## ATG3 – Ubiquitin-like-conjugating enzyme ATG3, Equus caballus [A0A3Q2L0A4]

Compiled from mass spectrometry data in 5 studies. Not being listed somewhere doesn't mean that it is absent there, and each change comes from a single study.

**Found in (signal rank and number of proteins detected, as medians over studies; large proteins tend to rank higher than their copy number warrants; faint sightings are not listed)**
synovial fluid	#390 of 670 (1 study)
myofibroblasts	#1400 of 3200 (1 study)
superficial digital flexor tendon	#1800 of 4600 (1 study)
deep digital flexor tendon	#1900 of 3900 (1 study)
common digital extensor tendon	#1900 of 3800 (1 study)
endometrium	#1400 of 2000 (1 study)
right atrium	#2200 of 4800 (1 study)
left atrium	#2300 of 4500 (1 study)
right ventricle	#2400 of 4600 (1 study)
left ventricle	#2600 of 4500 (1 study)